**ATG34 Autophagy-related protein 34, Saccharomyces cerevisiae [Q12292]**

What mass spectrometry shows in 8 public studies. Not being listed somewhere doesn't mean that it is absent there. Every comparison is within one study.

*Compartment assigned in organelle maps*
- cytosol (UniProt gives preautophagosomal structure membrane) [yeast cells]

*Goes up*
- 2 h glycerol at 37°C vs glucose, wild type, in Saccharomyces cerevisiae BY4741 cells: 3.8-fold (n=4)
- oleate vs glucose as carbon source, in whole cells of Saccharomyces cerevisiae strain BY4741: 37-fold (n=4)
- Sam37 S194E,S199E,T201E phosphomimetic mutant vs wild type, both at 37 °C, in mitochondria isolated from Saccharomyces cerevisiae YPH499 cells: 1.6-fold (n=4)

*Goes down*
- 2 h recovery vs YPE growth, wild type, in Saccharomyces cerevisiae cells: 1.8-fold (n=3)

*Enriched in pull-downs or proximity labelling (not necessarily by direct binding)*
- eGFP-Atg8 pull-down (wild-type Ede1) vs untagged control, in anti-GFP pull-downs from rapamycin-treated Saccharomyces cerevisiae cells: 5.3-fold (n=4)
- eGFP-Atg8 pull-down (Ede1 AIM mutant) vs untagged control, in anti-GFP pull-downs from rapamycin-treated Saccharomyces cerevisiae cells: 10-fold (n=4)
- Atg1-3GFP pull-down vs GFP alone, in anti-GFP pull-downs from phosphate-starved (8 h) Saccharomyces cerevisiae cells: quantified only in Atg1-GFP (n=4)
- FLAG-tagged Jlp2 pull-down vs HA-tagged Jlp2 control, in anti-FLAG pull-downs from Saccharomyces cerevisiae cells: 13-fold (n=4)